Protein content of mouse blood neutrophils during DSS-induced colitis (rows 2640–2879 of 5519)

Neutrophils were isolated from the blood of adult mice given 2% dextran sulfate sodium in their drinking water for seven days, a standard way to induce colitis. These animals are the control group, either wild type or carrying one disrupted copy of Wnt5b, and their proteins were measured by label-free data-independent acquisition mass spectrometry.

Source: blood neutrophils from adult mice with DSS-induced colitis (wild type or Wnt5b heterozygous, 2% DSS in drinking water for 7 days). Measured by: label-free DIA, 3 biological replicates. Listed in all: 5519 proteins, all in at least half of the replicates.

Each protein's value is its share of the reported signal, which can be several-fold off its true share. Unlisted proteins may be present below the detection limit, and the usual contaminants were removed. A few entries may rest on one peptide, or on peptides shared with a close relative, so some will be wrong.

| Rank | Gene | Protein | Abundance (ppm) |
| --- | --- | --- | --- |
| 2640 | Csnk1a1 | Casein kinase I isoform alpha | 26 |
| 2641 | Nemp1 | Nuclear envelope integral membrane protein 1 | 26 |
| 2642 | Bet1 | BET1 homolog | 26 |
| 2643 | Gtf2f2 | General transcription factor IIF subunit 2 | 26 |
| 2644 | Atp8a1 | Phospholipid-transporting ATPase IA | 26 |
| 2645 | Cops7a | COP9 signalosome complex subunit 7a | 26 |
| 2646 | Cd200r1 | Cell surface glycoprotein CD200 receptor 1 | 26 |
| 2647 | Gng10 | Guanine nucleotide-binding protein G(I)/G(S)/G(O) subunit gamma-10 | 26 |
| 2648 | Kras | GTPase KRas | 26 |
| 2649 | Eif4e3 | Eukaryotic translation initiation factor 4E type 3 | 26 |
| 2650 | Abcd2 | ATP-binding cassette sub-family D member 2 | 26 |
| 2651 | Galt | Galactose-1-phosphate uridylyltransferase | 26 |
| 2652 | Ubl4a | Ubiquitin-like protein 4A | 26 |
| 2653 | Nat2 | Arylamine N-acetyltransferase 2 | 26 |
| 2654 | Dctn4 | Dynactin subunit 4 | 26 |
| 2655 | Cd55 | Complement decay-accelerating factor, GPI-anchored | 26 |
| 2656 | Pgrmc1 | Membrane-associated progesterone receptor component 1 | 26 |
| 2657 | Prok2 | Prokineticin-2 | 26 |
| 2658 | Slc30a7 | Zinc transporter 7 | 26 |
| 2659 | Synj2bp | Synaptojanin-2-binding protein | 26 |
| 2660 | Sec63 | Translocation protein SEC63 homolog | 26 |
| 2661 | Stx4 | Syntaxin-4 | 26 |
| 2662 | Ndufs8 | NADH dehydrogenase [ubiquinone] iron-sulfur protein 8, mitochondrial | 26 |
| 2663 | Ppm1m | Protein phosphatase 1M | 26 |
| 2664 | Prps2 | Ribose-phosphate pyrophosphokinase 2 | 26 |
| 2665 | Idi1 | Isopentenyl-diphosphate Delta-isomerase 1 | 26 |
| 2666 | Tbcc | Tubulin-specific chaperone C | 26 |
| 2667 | Dhx29 | ATP-dependent RNA helicase DHX29 | 26 |
| 2668 | Slc25a4 | ADP/ATP translocase 1 | 26 |
| 2669 | Lipa | Lysosomal acid lipase/cholesteryl ester hydrolase | 26 |
| 2670 | Naprt | Nicotinate phosphoribosyltransferase | 26 |
| 2671 | Zc3h11a | Zinc finger CCCH domain-containing protein 11A | 26 |
| 2672 | Pip4k2b | Phosphatidylinositol 5-phosphate 4-kinase type-2 beta | 26 |
| 2673 | Ncapg2 | Condensin-2 complex subunit G2 | 26 |
| 2674 | Sra1 | Steroid receptor RNA activator 1 | 26 |
| 2675 | Tst | Thiosulfate sulfurtransferase | 26 |
| 2676 | Ctss | Cathepsin S | 26 |
| 2677 | Pola1 | DNA polymerase alpha catalytic subunit | 26 |
| 2678 | Ppp4r2 | Serine/threonine-protein phosphatase 4 regulatory subunit 2 | 26 |
| 2679 | Eml4 | Echinoderm microtubule-associated protein-like 4 | 25 |
| 2680 | Tpm2 | Tropomyosin beta chain | 25 |
| 2681 | Nelfb | Negative elongation factor B | 25 |
| 2682 | Zbtb7b | Zinc finger and BTB domain-containing protein 7B | 25 |
| 2683 | Hibadh | 3-hydroxyisobutyrate dehydrogenase, mitochondrial | 25 |
| 2684 | Trappc5 | Trafficking protein particle complex subunit 5 | 25 |
| 2685 | Exoc3 | Exocyst complex component 3 | 25 |
| 2686 | Zbtb8os | Protein archease | 25 |
| 2687 | Gns | N-acetylglucosamine-6-sulfatase | 25 |
| 2688 | Nub1 | NEDD8 ultimate buster 1 | 25 |
| 2689 | Irf9 | Interferon regulatory factor 9 | 25 |
| 2690 | Letm1 | Mitochondrial proton/calcium exchanger protein | 25 |
| 2691 | Pik3c3 | Phosphatidylinositol 3-kinase catalytic subunit type 3 | 25 |
| 2692 | Erbin | Erbin | 25 |
| 2693 | Trappc6b | Trafficking protein particle complex subunit 6B | 25 |
| 2694 | Arln | Sarcoplasmic/endoplasmic reticulum calcium ATPase regulator ARLN | 25 |
| 2695 | Pmpca | Mitochondrial-processing peptidase subunit alpha | 25 |
| 2696 | Hectd3 | E3 ubiquitin-protein ligase HECTD3 | 25 |
| 2697 | Fabp5 | Fatty acid-binding protein 5 | 25 |
| 2698 | Mgat2 | Alpha-1,6-mannosyl-glycoprotein 2-beta-N-acetylglucosaminyltransferase | 25 |
| 2699 | Dhx58 | ATP-dependent RNA helicase DHX58 | 25 |
| 2700 | Myo5b | Unconventional myosin-Vb | 25 |
| 2701 | Baz1a | Bromodomain adjacent to zinc finger domain protein 1A | 25 |
| 2702 | Golga2 | Golgin subfamily A member 2 | 25 |
| 2703 | Gba1 | Lysosomal acid glucosylceramidase | 25 |
| 2704 | Itch | E3 ubiquitin-protein ligase Itchy | 25 |
| 2705 | Cpsf2 | Cleavage and polyadenylation specificity factor subunit 2 | 25 |
| 2706 | Slc2a1 | Solute carrier family 2, facilitated glucose transporter member 1 | 25 |
| 2707 | Chlsn | Cholesin | 25 |
| 2708 | Mrps16 | Small ribosomal subunit protein bS16m | 25 |
| 2709 | Asrgl1 | Isoaspartyl peptidase/L-asparaginase | 25 |
| 2710 | Sh3bp2 | SH3 domain-binding protein 2 | 25 |
| 2711 | Cstf3 | Cleavage stimulation factor subunit 3 | 25 |
| 2712 | Runx3 | Runt-related transcription factor 3 | 25 |
| 2713 | Rab3gap2 | Rab3 GTPase-activating protein non-catalytic subunit | 25 |
| 2714 | Dhrs4 | Dehydrogenase/reductase SDR family member 4 | 25 |
| 2715 | Thoc2 | THO complex subunit 2 | 25 |
| 2716 | Apoo | MICOS complex subunit Mic26 | 25 |
| 2717 | Ppox | Protoporphyrinogen oxidase | 25 |
| 2718 | Exoc4 | Exocyst complex component 4 | 25 |
| 2719 | Prrc2a | Protein PRRC2A | 25 |
| 2720 | Cul2 | Cullin-2 | 25 |
| 2721 | Parvb | Beta-parvin | 25 |
| 2722 | Ndufs3 | NADH dehydrogenase [ubiquinone] iron-sulfur protein 3, mitochondrial | 25 |
| 2723 | Washc3 | WASH complex subunit 3 | 25 |
| 2724 | Alg5 | Dolichyl-phosphate beta-glucosyltransferase | 25 |
| 2725 | Rdh11 | Retinol dehydrogenase 11 | 25 |
| 2726 | Dgkg | Diacylglycerol kinase gamma | 25 |
| 2727 | Auh | Methylglutaconyl-CoA hydratase, mitochondrial | 25 |
| 2728 | Ifit1 | Antiviral innate immune response effector IFIT1 | 25 |
| 2729 | Spg21 | Maspardin | 25 |
| 2730 | Yy1 | Transcriptional repressor protein YY1 | 25 |
| 2731 | Fam98a | Protein FAM98A | 25 |
| 2732 | Ppip5k2 | Inositol hexakisphosphate and diphosphoinositol-pentakisphosphate kinase 2 | 25 |
| 2733 | Comtd1 | Catechol O-methyltransferase domain-containing protein 1 | 24 |
| 2734 | Ash2l | Set1/Ash2 histone methyltransferase complex subunit ASH2 | 24 |
| 2735 | Ctdsp1 | Carboxy-terminal domain RNA polymerase II polypeptide A small phosphatase 1 | 24 |
| 2736 | Mob2 | MOB kinase activator 2 | 24 |
| 2737 | Dgkz | Diacylglycerol kinase zeta | 24 |
| 2738 | Slc25a13 | Electrogenic aspartate/glutamate antiporter SLC25A13, mitochondrial | 24 |
| 2739 | Exosc2 | Exosome complex component RRP4 | 24 |
| 2740 | Use1 | Vesicle transport protein USE1 | 24 |
| 2741 | Unc119 | Protein unc-119 homolog A | 24 |
| 2742 | Daglb | Diacylglycerol lipase-beta | 24 |
| 2743 | Ndufa7 | NADH dehydrogenase [ubiquinone] 1 alpha subcomplex subunit 7 | 24 |
| 2744 | Ube2b | Ubiquitin-conjugating enzyme E2 B | 24 |
| 2745 | Emc6 | ER membrane protein complex subunit 6 | 24 |
| 2746 | Mesd | LRP chaperone MESD | 24 |
| 2747 | Chm | Rab proteins geranylgeranyltransferase component A 1 | 24 |
| 2748 | Gins4 | DNA replication complex GINS protein SLD5 | 24 |
| 2749 | Aldh18a1 | Delta-1-pyrroline-5-carboxylate synthase | 24 |
| 2750 | Dync1li2 | Cytoplasmic dynein 1 light intermediate chain 2 | 24 |
| 2751 | Sap130 | Histone deacetylase complex subunit SAP130 | 24 |
| 2752 | Sympk | Symplekin | 24 |
| 2753 | Ncoa5 | Nuclear receptor coactivator 5 | 24 |
| 2754 | Fbxo22 | F-box only protein 22 | 24 |
| 2755 | Trmt112 | Multifunctional methyltransferase subunit TRM112-like protein | 24 |
| 2756 | Lsm12 | Protein LSM12 | 24 |
| 2757 | Mtarc2 | Mitochondrial amidoxime reducing component 2 | 24 |
| 2758 | Zc3h18 | Zinc finger CCCH domain-containing protein 18 | 24 |
| 2759 | Ptpn2 | Tyrosine-protein phosphatase non-receptor type 2 | 24 |
| 2760 | Stx8 | Syntaxin-8 | 24 |
| 2761 | Vma22 | Vacuolar ATPase assembly protein VMA22 | 24 |
| 2762 | Nr3c1 | Glucocorticoid receptor | 24 |
| 2763 | Eml3 | Echinoderm microtubule-associated protein-like 3 | 24 |
| 2764 | Atf7ip | Activating transcription factor 7-interacting protein 1 | 24 |
| 2765 | Ndufs5 | NADH dehydrogenase [ubiquinone] iron-sulfur protein 5 | 24 |
| 2766 | Mon2 | Protein MON2 homolog | 24 |
| 2767 | Ndufb4 | NADH dehydrogenase [ubiquinone] 1 beta subcomplex subunit 4 | 24 |
| 2768 | Brox | BRO1 domain-containing protein BROX | 24 |
| 2769 | Dhrs11 | Dehydrogenase/reductase SDR family member 11 | 24 |
| 2770 | Cdk9 | Cyclin-dependent kinase 9 | 24 |
| 2771 | Pigs | GPI-anchor transamidase component PIGS | 24 |
| 2772 | Aup1 | Lipid droplet-regulating VLDL assembly factor AUP1 | 24 |
| 2773 | Hdhd2 | Haloacid dehalogenase-like hydrolase domain-containing protein 2 | 24 |
| 2774 | Epb41l3 | Band 4.1-like protein 3 | 24 |
| 2775 | Pik3r4 | Phosphoinositide 3-kinase regulatory subunit 4 | 24 |
| 2776 | Ndufb5 | NADH dehydrogenase [ubiquinone] 1 beta subcomplex subunit 5, mitochondrial | 24 |
| 2777 | Frmd8 | FERM domain-containing protein 8 | 24 |
| 2778 | Selenok | Selenoprotein K | 24 |
| 2779 | Ilkap | Integrin-linked kinase-associated serine/threonine phosphatase 2C | 24 |
| 2780 | Stx12 | Syntaxin-12 | 24 |
| 2781 | Iqsec1 | IQ motif and SEC7 domain-containing protein 1 | 24 |
| 2782 | Anxa4 | Annexin A4 | 24 |
| 2783 | Ncln | BOS complex subunit NCLN | 24 |
| 2784 | Bacc1 | BPTF-associated chromatin complex component 1 | 23 |
| 2785 | Gp5 | Platelet glycoprotein V | 23 |
| 2786 | Sp3 | Transcription factor Sp3 | 23 |
| 2787 | Kifc1 | Kinesin-like protein KIFC1 | 23 |
| 2788 | Znf830 | Zinc finger protein 830 | 23 |
| 2789 | Ranbp9 | Ran-binding protein 9 | 23 |
| 2790 | FRRS1 | Ferric-chelate reductase 1 | 23 |
| 2791 | Seh1l | Nucleoporin SEH1 | 23 |
| 2792 | Gpkow | G-patch domain and KOW motifs-containing protein | 23 |
| 2793 | Araf | Serine/threonine-protein kinase A-Raf | 23 |
| 2794 | Erlin1 | Erlin-1 | 23 |
| 2795 | Clptm1 | Putative lipid scramblase CLPTM1 | 23 |
| 2796 | Pafah2 | Platelet-activating factor acetylhydrolase 2, cytoplasmic | 23 |
| 2797 | Trnt1 | CCA tRNA nucleotidyltransferase 1, mitochondrial | 23 |
| 2798 | Gga3 | ADP-ribosylation factor-binding protein GGA3 | 23 |
| 2799 | Ube2e1/Ube2e3/Ube2e2 | Ubiquitin-conjugating enzyme E2 E1 | 23 |
| 2800 | Ptpn9 | Tyrosine-protein phosphatase non-receptor type 9 | 23 |
| 2801 | Gtf2b | Transcription initiation factor IIB | 23 |
| 2802 | Bag1 | BAG family molecular chaperone regulator 1 | 23 |
| 2803 | Ube2l6 | Ubiquitin/ISG15-conjugating enzyme E2 L6 | 23 |
| 2804 | Dennd1c | DENN domain-containing protein 1C | 23 |
| 2805 | Ndufa12 | NADH dehydrogenase [ubiquinone] 1 alpha subcomplex subunit 12 | 23 |
| 2806 | Fn1 | Fibronectin | 23 |
| 2807 | Srpra | Signal recognition particle receptor subunit alpha | 23 |
| 2808 | Eea1 | Early endosome antigen 1 | 23 |
| 2809 | Hdac4 | Histone deacetylase 4 | 23 |
| 2810 | Itgav | Integrin alpha-V | 23 |
| 2811 | Usp24 | Ubiquitin carboxyl-terminal hydrolase 24 | 23 |
| 2812 | Selplg | P-selectin glycoprotein ligand 1 | 23 |
| 2813 | Tbc1d13 | TBC1 domain family member 13 | 23 |
| 2814 | Rpa1 | Replication protein A 70 kDa DNA-binding subunit | 23 |
| 2815 | Cers2 | Ceramide synthase 2 | 23 |
| 2816 | Mmgt1 | ER membrane protein complex subunit 5 | 23 |
| 2817 | Vps11 | Vacuolar protein sorting-associated protein 11 homolog | 23 |
| 2818 | Ndrg1 | Protein NDRG1 | 23 |
| 2819 | Nfatc1 | Nuclear factor of activated T-cells, cytoplasmic 1 | 23 |
| 2820 | Ptrh2 | Peptidyl-tRNA hydrolase 2, mitochondrial | 23 |
| 2821 | Slc4a1 | Band 3 anion transport protein | 23 |
| 2822 | Brap | BRCA1-associated protein | 23 |
| 2823 | Clpp | ATP-dependent Clp protease proteolytic subunit, mitochondrial | 23 |
| 2824 | Fnta | Protein farnesyltransferase/geranylgeranyltransferase type-1 subunit alpha | 23 |
| 2825 | Tmed4 | Transmembrane emp24 domain-containing protein 4 | 23 |
| 2826 | Ndufb1 | NADH dehydrogenase [ubiquinone] 1 beta subcomplex subunit 1 | 23 |
| 2827 | Igbp1 | Immunoglobulin-binding protein 1 | 23 |
| 2828 | Trim33 | E3 ubiquitin-protein ligase TRIM33 | 23 |
| 2829 | Micu2 | Calcium uptake protein 2, mitochondrial | 23 |
| 2830 | Cpd | Carboxypeptidase D | 23 |
| 2831 | Xrcc5 | X-ray repair cross-complementing protein 5 | 23 |
| 2832 | Commd2 | COMM domain-containing protein 2 | 23 |
| 2833 | Dcaf11 | DDB1- and CUL4-associated factor 11 | 23 |
| 2834 | Sh2d3c | SH2 domain-containing protein 3C | 23 |
| 2835 | Rbbp5 | Retinoblastoma-binding protein 5 | 23 |
| 2836 | Mtmr4 | Phosphatidylinositol-3,5-bisphosphate 3-phosphatase MTMR4 | 23 |
| 2837 | Il1r2 | Interleukin-1 receptor type 2 | 23 |
| 2838 | Eed | Polycomb protein EED | 23 |
| 2839 | Fam177a1 | Protein FAM177A1 | 23 |
| 2840 | Ncbp3 | Nuclear cap-binding protein subunit 3 | 23 |
| 2841 | Klc2 | Kinesin light chain 2 | 23 |
| 2842 | Cep152 | Centrosomal protein of 152 kDa | 23 |
| 2843 | Kmt5c | Histone-lysine N-methyltransferase KMT5C | 23 |
| 2844 | Lrrc40 | Leucine-rich repeat-containing protein 40 | 22 |
| 2845 | Lancl1 | Glutathione S-transferase LANCL1 | 22 |
| 2846 | Apoa1 | Apolipoprotein A-I | 22 |
| 2847 | Fth1 | Ferritin heavy chain | 22 |
| 2848 | Ate1 | Arginyl-tRNA--protein transferase 1 | 22 |
| 2849 | Gla | Alpha-galactosidase A | 22 |
| 2850 | Dhx8 | ATP-dependent RNA helicase DHX8 | 22 |
| 2851 | Ccdc93 | Coiled-coil domain-containing protein 93 | 22 |
| 2852 | Ndufb8 | NADH dehydrogenase [ubiquinone] 1 beta subcomplex subunit 8, mitochondrial | 22 |
| 2853 | Rogdi | Protein rogdi homolog | 22 |
| 2854 | Nptn | Neuroplastin | 22 |
| 2855 | Nadk2 | NAD kinase 2, mitochondrial | 22 |
| 2856 | Fbxw11 | F-box/WD repeat-containing protein 11 | 22 |
| 2857 | Golga5 | Golgin subfamily A member 5 | 22 |
| 2858 | Lemd3 | Inner nuclear membrane protein Man1 | 22 |
| 2859 | Nit2 | Omega-amidase NIT2 | 22 |
| 2860 | Hpf1 | Histone PARylation factor 1 | 22 |
| 2861 | Tgm2 | Protein-glutamine gamma-glutamyltransferase 2 | 22 |
| 2862 | Fgd4 | FYVE, RhoGEF and PH domain-containing protein 4 | 22 |
| 2863 | Lyst | Lysosomal-trafficking regulator | 22 |
| 2864 | Arg2 | Arginase-2, mitochondrial | 22 |
| 2865 | Atp13a1 | Endoplasmic reticulum transmembrane helix translocase | 22 |
| 2866 | Itgb1 | Integrin beta-1 | 22 |
| 2867 | Trappc11 | Trafficking protein particle complex subunit 11 | 22 |
| 2868 | Tfdp1 | Transcription factor Dp-1 | 22 |
| 2869 | Q8C5K5 | Uncharacterized protein CXorf38 homolog | 22 |
| 2870 | Nelfa | Negative elongation factor A | 22 |
| 2871 | Prkar2a | cAMP-dependent protein kinase type II-alpha regulatory subunit | 22 |
| 2872 | Cdk5 | Cyclin-dependent kinase 5 | 22 |
| 2873 | Tomm40 | Mitochondrial import receptor subunit TOM40 homolog | 22 |
| 2874 | Nedd4 | E3 ubiquitin-protein ligase NEDD4 | 22 |
| 2875 | Dip2b | Disco-interacting protein 2 homolog B | 22 |
| 2876 | Alox12 | Polyunsaturated fatty acid lipoxygenase ALOX12 | 22 |
| 2877 | Elp1 | Elongator complex protein 1 | 22 |
| 2878 | Sbf1 | Myotubularin-related protein 5 | 22 |
| 2879 | Msh2 | DNA mismatch repair protein Msh2 | 22 |